# ACSS1 (acyl-CoA synthetase short-chain family member 1), Equus caballus

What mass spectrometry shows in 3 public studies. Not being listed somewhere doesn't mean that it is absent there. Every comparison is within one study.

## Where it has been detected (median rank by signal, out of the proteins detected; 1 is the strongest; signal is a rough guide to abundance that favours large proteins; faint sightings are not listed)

- left ventricle — no. 130 of 3600 (2 studies, 110 to 150)
- right ventricle — no. 230 of 4600 (1 study)
- right atrium — no. 250 of 3900 (2 studies, 210 to 300)
- left atrium — no. 260 of 3100 (3 studies, 74 to 260)